# Protein content of the midbrain region of early chick embryos (Gallus gallus) [1-383 of 5756]

The midbrain region was dissected from early chick embryos and many midbrains were pooled. The stage covers the period when cranial neural crest cells undergo the epithelial-to-mesenchymal transition and begin migrating to build the face and skull. The tissue therefore contains neural tube, emerging neural crest and surrounding head tissue.

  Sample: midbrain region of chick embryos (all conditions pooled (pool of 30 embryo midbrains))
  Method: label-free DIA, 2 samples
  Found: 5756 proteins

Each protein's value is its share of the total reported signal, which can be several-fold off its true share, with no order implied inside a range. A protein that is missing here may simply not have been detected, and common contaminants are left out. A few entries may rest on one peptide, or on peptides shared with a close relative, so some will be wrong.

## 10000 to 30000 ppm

| Gene | Name |
| --- | --- |
| ACTB | Actin, cytoplasmic 1 |
| EEF1A | Elongation factor 1-alpha 1 |
| NPM1 | Nucleophosmin |
| PKLR | Pyruvate kinase |
| PPIA | Peptidyl-prolyl cis-trans isomerase |

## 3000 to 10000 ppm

| Id | Description |
| --- | --- |
| ATP2A2 | Sarcoplasmic/endoplasmic reticulum calcium ATPase 2 |
| ATP5A1W | ATP synthase subunit alpha |
| DSTN | Actin-depolymerizing factor |
| ENO1 | 2-phospho-D-glycerate hydro-lyase |
| GAPDH | Glyceraldehyde-3-phosphate dehydrogenase |
| HSP90AA1 | Heat shock protein HSP 90-alpha |
| HSPA8 | Heat shock cognate 71 kDa protein |
| HSPD1 | 60 kDa heat shock protein, mitochondrial |
| HSPE1 | 10 kDa chaperonin |
| MDH2 | Malate dehydrogenase |
| NPM1 | Nucleophosmin |
| NPM3 | Nucleoplasmin domain-containing protein |
| O57535 | Nucleoside diphosphate kinase |
| P08106 | Heat shock 70 kDa protein |
| P09244 | Tubulin beta-7 chain |
| P09644 | Tubulin alpha-5 chain |
| PRDX1 | Peroxiredoxin-1 |
| RACK1 | Small ribosomal subunit protein RACK1 |
| RPL22 | Large ribosomal subunit protein eL22 |
| RPL27 | Large ribosomal subunit protein eL27 |
| RPLP1 | Large ribosomal subunit protein P1 |
| RPS14 | Uncharacterized protein |
| RPS15A | 40S ribosomal protein S15a |
| RPS3 | DNA-(apurinic or apyrimidinic site) lyase |
| RPSA | Small ribosomal subunit protein uS2 |
| TUBA1A | Tubulin alpha-1A chain |
| TUBA3E | Tubulin alpha chain |
| VDAC2 | Voltage-dependent anion-selective channel protein 2 |
| YBX1 | Y-box-binding protein 1 |

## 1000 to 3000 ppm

| Gene | Description |
| --- | --- |
| ALDOC | Fructose-bisphosphate aldolase |
| APOB | Apolipoprotein B |
| ATP5B | ATP synthase subunit beta |
| CCT2 | CCT-beta |
| CCT3 | T-complex protein 1 subunit gamma |
| CCT5 | CCT-epsilon |
| CCT8 | T-complex protein 1 subunit theta |
| CKB | Creatine kinase B-type |
| COX5A | Cytochrome c oxidase polypeptide Va |
| cRPS11 | 40S ribosomal protein S11 |
| CS | Citrate synthase |
| CTSB | Cathepsin B |
| DDX5 | DEAD box protein 5 |
| EEF1B | Elongation factor 1-beta |
| EEF2 | Elongation factor 2 |
| EIF4A2 | Eukaryotic initiation factor 4A-II |
| ENO1 | Alpha-enolase |
| FAU | 40S ribosomal protein S30 |
| FKBP4 | Peptidylprolyl isomerase |
| FUS | RRM domain-containing protein |
| GDI1 | Rab GDP dissociation inhibitor |
| GOT2 | Aspartate aminotransferase, mitochondrial |
| GREB1L | Uncharacterized protein |
| HNRNPH2 | Heterogeneous nuclear ribonucleoprotein H1-like protein |
| HNRNPH3 | Uncharacterized protein |
| HNRNPK | Heterogeneous nuclear ribonucleoprotein K |
| HNRNPU | Uncharacterized protein |
| HSPA5 | Endoplasmic reticulum chaperone BiP |
| HSPA8 | Heat shock cognate 71 kDa protein |
| HSPA9 | 75 kDa glucose-regulated protein |
| IDH2 | Isocitrate dehydrogenase |
| IGF2BP1 | Insulin-like growth factor 2 mRNA-binding protein 1 |
| IMMT | MICOS complex subunit MIC60 |
| LDHB | L-lactate dehydrogenase B chain |
| LIN28A | Protein lin-28 homolog A |
| LOC426023 | Uncharacterized protein |
| NACA | NAC-A/B domain-containing protein |
| NCL | Nucleolin |
| P02789 | Ovotransferrin |
| P09206 | Tubulin beta-3 chain |
| P09653 | Tubulin beta-5 chain |
| P20763 | Ig lambda chain C region |
| PDIA3 | Protein disulfide-isomerase A3 |
| PDIA4 | Protein disulfide-isomerase A4 |
| PDIA6 | Protein disulfide-isomerase A6 |
| PEBP1 | Uncharacterized protein |
| PGAM1 | Phosphoglycerate mutase 1 |
| PGK2 | Phosphoglycerate kinase |
| PLS1 | Plastin-1 |
| PPP2CA | Serine/threonine-protein phosphatase 2A catalytic subunit alpha isoform |
| PSMC1 | 26S proteasome regulatory subunit 4 |
| PTGES3 | Prostaglandin E synthase 3 |
| RAN | GTP-binding nuclear protein Ran |
| RANBP1 | RanBD1 domain-containing protein |
| RPL10 | Large ribosomal subunit protein uL16 |
| RPL10A | Ribosomal protein |
| RPL11 | 60S ribosomal protein L11 |
| RPL13 | Large ribosomal subunit protein eL13 |
| RPL26L1 | KOW domain-containing protein |
| RPL31 | 60S ribosomal protein L31 |
| RPL36 | Large ribosomal subunit protein eL36 |
| RPL36A | Uncharacterized protein |
| RPL4 | Ribos_L4_asso_C domain-containing protein |
| RPL6 | 60S ribosomal protein L6 |
| RPL7 | Large ribosomal subunit protein uL30 |
| RPL8 | 60S ribosomal protein L8 |
| RPL9 | 60S ribosomal protein L9 |
| RPLP0 | Large ribosomal subunit protein uL10 |
| RPLP2 | 60S acidic ribosomal protein P2 |
| RPS10 | S10_plectin domain-containing protein |
| RPS12 | Small ribosomal subunit protein eS12 |
| RPS16 | Uncharacterized protein |
| RPS19 | Uncharacterized protein |
| RPS2 | 40S ribosomal protein S2 |
| RPS24 | 40S ribosomal protein S24 |
| RPS25 | 40S ribosomal protein S25 |
| RPS26 | 40S ribosomal protein S26 |
| RPS27A | Ubiquitin-ribosomal protein eS31 fusion protein |
| RPS3A | 40S ribosomal protein S3a |
| RPS4 | Small ribosomal subunit protein eS4 |
| RPS7 | 40S ribosomal protein S7 |
| RPS8 | 40S ribosomal protein S8 |
| SERBP1 | HABP4_PAI-RBP1 domain-containing protein |
| SET | Uncharacterized protein |
| SLC25A6 | ADP/ATP translocase |
| STMN1 | Stathmin |
| SUMO2 | Small ubiquitin-related modifier 2 |
| TF | Ovotransferrin |
| TKTL1 | Transket_pyr domain-containing protein |
| TPI1 | Triosephosphate isomerase |
| TPM4 | Uncharacterized protein |
| TUBAL3 | Tubulin alpha chain |
| UCH-L1 | Ubiquitin carboxyl-terminal hydrolase |
| vcp | Transitional endoplasmic reticulum ATPase |
| VTG3 | Vitellogenin-3 |
| YWHAE | 14-3-3 protein epsilon |

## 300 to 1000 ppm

| Gene | Name |
| --- | --- |
| A0A3Q2U7Q1 | Uncharacterized protein |
| AARS | Alanine--tRNA ligase |
| ACAT1 | Uncharacterized protein |
| ACAT2 | Uncharacterized protein |
| ACLY | ATP-citrate synthase |
| ACP1 | Low molecular weight phosphotyrosine protein phosphatase |
| ACTA2/ACTC1 | Actin, aortic smooth muscle |
| ACTL6A | Uncharacterized protein |
| ACTN4 | Alpha-actinin-4 |
| ACTR1A | Uncharacterized protein |
| ADH4 | S-(hydroxymethyl)glutathione dehydrogenase |
| AHCY | AdoHcyase_NAD domain-containing protein |
| AIMP1 | tRNA-binding domain-containing protein |
| AIRC | Multifunctional protein ADE2 |
| AK2 | Adenylate kinase 2, mitochondrial |
| AKR1E2 | Aldo_ket_red domain-containing protein |
| ALB | Albumin |
| ALYREF | RRM domain-containing protein |
| ANP32A | LRRcap domain-containing protein |
| ANP32B | Acidic leucine-rich nuclear phosphoprotein 32 family member B |
| ARF1 | Uncharacterized protein |
| ARF4 | Uncharacterized protein |
| ATIC | Bifunctional purine biosynthesis protein ATIC |
| ATP5C1 | ATP synthase subunit gamma |
| ATP5H | ATP synthase subunit d, mitochondrial |
| ATP5O | ATP synthase peripheral stalk subunit OSCP |
| ATP6V1A | V-type proton ATPase catalytic subunit A |
| BASP1 | Brain acid soluble protein 1 homolog |
| BSG | Basigin |
| BZW1 | eIF5-mimic protein 2 |
| BZW2 | eIF5-mimic protein 1 |
| CALR | Calreticulin |
| CAPRIN1 | Cytoplasmic activation-proliferation-associated protein 1 |
| CAPZB | F-actin-capping protein subunit beta |
| CBSL | Cystathionine beta-synthase |
| CCT6 | T-complex protein 1 subunit zeta |
| CCT7 | T-complex protein 1 subunit eta |
| CDC42 | Cell division control protein 42 homolog |
| CDK1 | Cyclin-dependent kinase 1 |
| CKAP5 | Uncharacterized protein |
| CLTC | Clathrin heavy chain |
| COPB2 | Coatomer subunit beta' |
| COX4I1 | Cytochrome c oxidase subunit 4 |
| COX7A2 | Uncharacterized protein |
| cRhoA | GTP-binding protein |
| CRMP2A | Dihydropyrimidinase-related protein 2 |
| CTH | Cystathionine gamma-lyase |
| CYB5B | Cytochrome b5 heme-binding domain-containing protein |
| CYC | Cytochrome c |
| DARS | Aspartate--tRNA ligase, cytoplasmic |
| DAZAP1 | Uncharacterized protein |
| DDX17 | RNA helicase |
| DDX39B | Spliceosome RNA helicase DDX39B |
| DDX3X | RNA helicase |
| DYL1 | Dynein light chain |
| EEF1D | Uncharacterized protein |
| EIF2S1 | Eukaryotic translation initiation factor 2 subunit 1 |
| EIF3A | Eukaryotic translation initiation factor 3 subunit A |
| EIF3B | Eukaryotic translation initiation factor 3 subunit B |
| EIF3D | Eukaryotic translation initiation factor 3 subunit D |
| EIF3M | Eukaryotic translation initiation factor 3 subunit M |
| EIF4G1 | Uncharacterized protein |
| EIF4H | Eukaryotic translation initiation factor 4H |
| EIF5 | Eukaryotic translation initiation factor 5 |
| EIF5A2 | Eukaryotic translation initiation factor 5A-2 |
| EMC1 | ER membrane protein complex subunit 1 |
| EPRS | Bifunctional glutamate/proline--tRNA ligase |
| ERP29 | Endoplasmic reticulum resident protein 29 |
| F1NII6 | Ribonucloprotein |
| F1NLW3 | Mitochondrial import receptor subunit TOM22 homolog |
| FASN | Fatty acid synthase |
| FDPS | Farnesyl pyrophosphate synthase |
| FLNA | Uncharacterized protein |
| FSCN1 | Fascin |
| FUBP1 | Uncharacterized protein |
| G3BP1 | Uncharacterized protein |
| GART | Trifunctional purine biosynthetic protein adenosine-3 |
| GFM1 | Elongation factor G, mitochondrial |
| GLUD2 | Glutamate dehydrogenase (NAD(P)(+)) |
| GNAI2 | Guanine nucleotide-binding protein G(i) subunit alpha-2 |
| GNB1 | Uncharacterized protein |
| GOT1 | Aspartate aminotransferase, cytoplasmic |
| GPI | Glucose-6-phosphate isomerase |
| GPX1 | Glutathione peroxidase |
| GSPT2 | Tr-type G domain-containing protein |
| GSTM2 | Glutathione S-transferase 2 |
| H1-10 | H1.10 linker histone |
| H4-I/H4-VIII | Histone H4 |
| HADHA | Enoyl-CoA hydratase |
| HADHB | Hydroxyacyl-CoA dehydrogenase trifunctional multienzyme complex subunit beta |
| HARS | Histidine--tRNA ligase |
| HMGB3 | High mobility group protein B3 |
| HNRNPA1 | Helix-destabilizing protein |
| HNRNPA2B1 | Uncharacterized protein |
| HNRNPA3 | Uncharacterized protein |
| HNRNPAB | Uncharacterized protein |
| HNRNPM | Uncharacterized protein |
| HNRNPR | Uncharacterized protein |
| HSD17B10 | Uncharacterized protein |
| HSP90AB1 | Heat shock cognate protein HSP 90-beta |
| HSP90B1 | Endoplasmin |
| HSPA4 | Heat shock 70 kDa protein 4 |
| HSPA4L | Uncharacterized protein |
| IGF2BP3 | Insulin-like growth factor 2 mRNA-binding protein 3 |
| IGSF9 | Calponin-homology (CH) domain-containing protein |
| ILF3 | Uncharacterized protein |
| IMPDH2 | Inosine-5'-monophosphate dehydrogenase |
| KPNA4 | Importin subunit alpha |
| KPNB1 | Importin N-terminal domain-containing protein |
| KRT8 | IF rod domain-containing protein |
| LMAN2 | L-type lectin-like domain-containing protein |
| LOC100859276 | RNA binding motif protein 4B |
| LOC101749377 | Uncharacterized protein |
| LOC101751545 | CDI domain-containing protein |
| LOC107049046 | 60S ribosomal protein L17 |
| LOC107050492 | Glutathione transferase |
| LOC107050717 | Uncharacterized protein |
| LOC107051050 | Uncharacterized protein |
| LOC107051177 | RuvB-like helicase |
| LOC107051274 | Ig-like domain-containing protein |
| LOC429249 | Uncharacterized protein |
| LRPPRC | Uncharacterized protein |
| MAP4 | Microtubule-associated protein |
| MAPRE1 | Microtubule-associated protein RP/EB family member 1 |
| MARCKS | Myristoylated alanine-rich C-kinase substrate |
| MARCKSL1 | Uncharacterized protein |
| MATR3 | Nuclear protein matrin 3 |
| MDH1 | Malate dehydrogenase, cytoplasmic |
| MIF | Macrophage migration inhibitory factor |
| MSN | Moesin |
| MT-CO2 | Cytochrome c oxidase subunit 2 |
| MTHFD1 | C-1-tetrahydrofolate synthase, cytoplasmic |
| MYH10 | Nonmuscle myosin heavy chain |
| MYH9 | Myosin-9 |
| MYL6 | Myosin light polypeptide 6 |
| NASP | SHNi-TPR domain-containing protein |
| NDUFA4 | Uncharacterized protein |
| NDUFB5 | Complex I-SGDH |
| NEDD8 |  |
| NONO | Uncharacterized protein |
| NPEPPS | Uncharacterized protein |
| NUDT16L1 | Tudor-interacting repair regulator protein |
| ogchi | Alpha-1-acid glycoprotein |
| OTUB1 | Ubiquitin thioesterase |
| OVALX | SERPIN domain-containing protein |
| P02659 | Apovitellenin-1 |
| P08287 | Histone H1.11L |
| P09645 | Tubulin alpha-8 chain |
| P32882 | Tubulin beta-2 chain |
| P4HB | Protein disulfide-isomerase |
| P53478 | Actin, cytoplasmic type 5 |
| PA2G4 | Peptidase_M24 domain-containing protein |
| PABPC1 | Polyadenylate-binding protein |
| PARP1 | Poly [ADP-ribose] polymerase 1 |
| PCNA | Proliferating cell nuclear antigen |
| PFN2 | Profilin |
| PGLS | 6-phosphogluconolactonase |
| PHB1 | Prohibitin 1 |
| PHB2 | Prohibitin-2 |
| PLIN4 | Perilipin |
| PLS3 | Uncharacterized protein |
| PPA1 | Inorganic diphosphatase |
| PPCS | Uncharacterized protein |
| PPIB | Peptidyl-prolyl cis-trans isomerase B |
| PPP1R8 | FHA domain-containing protein |
| PPP2R2A | Serine/threonine-protein phosphatase 2A 55 kDa regulatory subunit B |
| PRDX3 | Thioredoxin domain-containing protein |
| PRDX6 | Peroxiredoxin-6 |
| PREP | Prolyl endopeptidase |
| PRPS1L1 | Ribose-phosphate diphosphokinase |
| PSMA5 | Proteasome subunit alpha type |
| PSMC2 | 26S proteasome AAA-ATPase subunit RPT1 |
| PSMC3 | AAA domain-containing protein |
| PSMC6 | AAA domain-containing protein |
| PSMD12 | PCI domain-containing protein |
| PSMD3 | PCI domain-containing protein |
| PTTG1IP | PSI domain-containing protein |
| RAB15 | Uncharacterized protein |
| RAB1B | Uncharacterized protein |
| RANBP6 | TOG domain-containing protein |
| RBBP4 | Histone-binding protein RBBP4 |
| rbf | ATP synthase subunit e, mitochondrial |
| RBM3 | RRM domain-containing protein |
| RER1 | Protein RER1 |
| RNH1 | Ribonuclease inhibitor |
| RNMT | mRNA cap guanine-N7 methyltransferase |
| RPL12 | 60S ribosomal protein L12 |
| RPL14 | 60S ribosomal protein L14 |
| RPL18A | 60S ribosomal protein L18a |
| RPL19 | Ribosomal protein L19 |
| RPL23 | 60S ribosomal protein L23 |
| RPL24 | TRASH domain-containing protein |
| RPL3 | Uncharacterized protein |
| RPL30 | Large ribosomal subunit protein eL30 |
| RPL35 | Large ribosomal subunit protein uL29 |
| RPL5 | Large ribosomal subunit protein uL18 |
| RPL7A | Large ribosomal subunit protein eL8 |
| RPN1 | Dolichyl-diphosphooligosaccharide--protein glycosyltransferase subunit 1 |
| RPS13 | Small ribosomal subunit protein uS15 |
| RPS15 | Small ribosomal subunit protein uS19 |
| RPS17 | Small ribosomal subunit protein eS17 |
| RPS21 | 40S ribosomal protein S21 |
| RPS27 | 40S ribosomal protein S27 |
| RPS28 | 40S ribosomal protein S28 |
| RPS6 | 40S ribosomal protein S6 |
| SEPTIN9 | Septin-type G domain-containing protein |
| SERPINB14B | Ovalbumin-related protein Y |
| SF3A1 | Uncharacterized protein |
| SF3B1 | SF3b1 domain-containing protein |
| SFPQ | Uncharacterized protein |
| SLC16A1 | Monocarboxylate transporter 1 |
| SLC25A3 | Phosphate carrier protein, mitochondrial |
| SLC25A5 | ADP/ATP translocase |
| SNRPD2 | Small nuclear ribonucleoprotein Sm D2 |
| SOD1 | Superoxide dismutase |
| SRSF1 | Serine/arginine-rich splicing factor 1 |
| SRSF11 | RRM domain-containing protein |
| SSB | Uncharacterized protein |
| ST13 | Hsc70-interacting protein |
| STIP1 | Stress-induced-phosphoprotein 1 |
| SUB1 | Activated RNA polymerase II transcriptional coactivator p15 |
| SYNCRIP | Uncharacterized protein |
| TAF15 | Uncharacterized protein |
| TALDO1 | Transaldolase |
| tcp-1 | T-complex protein 1 subunit delta |
| TCP1 | CCT-alpha |
| TENP | Protein TENP |
| THRAP3 | Uncharacterized protein |
| TMPO | Uncharacterized protein |
| TNPO1 | Importin N-terminal domain-containing protein |
| TPM3 | Uncharacterized protein |
| TPT1 | Translationally-controlled tumor protein homolog |
| TUBA4B | Tubulin alpha chain |
| TXNDC12 | Thioredoxin domain-containing protein 12 |
| TXNL1 | PITH domain-containing protein |
| U2AF2 | U2 snRNP auxiliary factor large subunit |
| UBE2D2 | UBC core domain-containing protein |
| UBE2I | SUMO-conjugating enzyme UBC9 |
| UBE2L3 | UBC core domain-containing protein |
| UBE2V1 | Ubiquitin-conjugating enzyme E2 variant 1 |
| UCHL5 | Ubiquitin carboxyl-terminal hydrolase |
| UQCRQ | Complex III subunit 8 |
| USP10 | Ubiquitin carboxyl-terminal hydrolase 10 |
| USP5 | Ubiquitin carboxyl-terminal hydrolase |
| VIM | Vimentin |
| VTG3 | Vitellogenin-3 |
| WDR77 | Uncharacterized protein |
| XPNPEP1 | Uncharacterized protein |
| XPO5 | Importin N-terminal domain-containing protein |
| YBX3 | CSD domain-containing protein |
| YWHAB | 14-3-3 protein beta/alpha |
| YWHAQ | 14-3-3 protein theta |
| YWHAZ | 14-3-3 protein zeta |

Values are each protein's share of total measured intensity, not absolute amounts, and the two replicates are technical repeats of one pool of 30 midbrains. The most abundant proteins are those that any rapidly growing embryonic tissue needs: cytoskeletal actin and tubulins, glycolytic enzymes such as GAPDH and enolase, translation factors and ribosomal proteins, nucleophosmin and chaperones of the HSP70, HSP90 and HSP60 families.